== Mus musculus 3 beta-hydroxysteroid dehydrogenase/Delta 5-->4-isomerase type 1 (Hsd3b1) [P24815] ==

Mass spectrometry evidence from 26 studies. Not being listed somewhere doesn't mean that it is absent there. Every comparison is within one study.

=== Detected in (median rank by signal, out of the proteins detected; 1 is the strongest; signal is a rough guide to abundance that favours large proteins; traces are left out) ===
* granulosa cells | #11 of 3200 (1 study)
* ovary | #110 of 6900 (2 studies, 44 to 180)
* testis | #380 of 5200 (9 studies, middle half 280 to 1100)
* full-grown oocytes | #920 of 3400 (1 study)
* oocytes | #1300 of 2800 (4 studies, 350 to 2500)
* kidney | #2600 of 6600 (4 studies, 1300 to 3700)
* spermatogonia | #3200 of 7300 (1 study)
* intestine | #5400 of 8000 (1 study)

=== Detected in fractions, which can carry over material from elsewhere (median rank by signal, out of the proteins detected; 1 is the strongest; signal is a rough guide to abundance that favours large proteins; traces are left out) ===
* liver, nuclear extract | #1600 of 6500 (1 study)

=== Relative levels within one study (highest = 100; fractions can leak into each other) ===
* liver mitochondria 100, kidney mitochondria 20, heart mitochondria 1

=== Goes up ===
* Mov10l1 conditional knockout vs littermate control [testes of adult mice]: 2-fold (n=5)
* NHWD870 (4 mg/kg, 3 weeks) vs untreated [testis of six-week-old male C57 mice]: 1.5-fold (n=3)

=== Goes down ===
* blastocyst vs full-grown oocyte [blastocysts from C57BL/6J female x PWK/PhJ male mice, cultured in vitro from 8-cell embryos vs full-grown oocytes of C57BL/6J female mice]: quantified only in Full-grown oocyte (n=2)
* 4 weeks vs 1 week of age [liver of C57BL/6J mice]: 6.1-fold (n=10)
* zygotene vs leptotene spermatocytes [sorted male germ cells from mouse testis]: 1.9-fold (n=3)
* early diplotene vs late pachytene spermatocytes [sorted male germ cells from mouse testis]: 2.7-fold (n=3)

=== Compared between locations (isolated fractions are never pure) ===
* kidney vs liver [Mus musculus mitochondria]: 4.9-fold lower (n=5)
* kidney vs liver, ZT4 [Mus musculus nuclear extract]: 3.2-fold lower (n=3)
* kidney vs liver, ZT7 [Mus musculus nuclear extract]: 8.5-fold lower (n=3)
* lung vs kidney [Mus musculus]: quantified only in kidney (n=3)
* lung vs liver, ZT7 [Mus musculus nuclear extract]: quantified only in Liver ZT7 (n=3)
* lung vs liver, ZT10 [Mus musculus nuclear extract]: quantified only in Liver ZT10 (n=3)